Frmd6 Isoform of Q8VII0, FERM domain-containing protein 6 in Rattus norvegicus

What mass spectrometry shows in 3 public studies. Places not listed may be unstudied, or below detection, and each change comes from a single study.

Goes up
hippocampus of 8.5-month-old male rats; NHE6 knockout vs wild type: 1.7x (n=7)

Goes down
membrane-enriched fraction of rat L6 myoblast cell line differentiated into myotubes; 1 day of differentiation vs undifferentiated myoblasts: 1.3x (n=3)
membrane-enriched fraction of rat L6 myoblast cell line differentiated into myotubes; 3 days of differentiation vs undifferentiated myoblasts: 1.3x (n=3)
membrane-enriched fraction of rat L6 myoblast cell line differentiated into myotubes; 7-day myotubes vs undifferentiated myoblasts: 1.5x (n=3)

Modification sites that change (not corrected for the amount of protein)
S502 phosphorylation (F1LR29): differentiated rat L6 myotubes; aripiprazole vs untreated: 2x lower (n=4)
S514 phosphorylation (F1LR29): differentiated rat L6 myotubes; hyperosmotic stress vs untreated: 2.7x lower (n=3)
S517 phosphorylation (F1LR29): differentiated rat L6 myotubes; hyperosmotic stress vs untreated: 3.1x lower (n=3)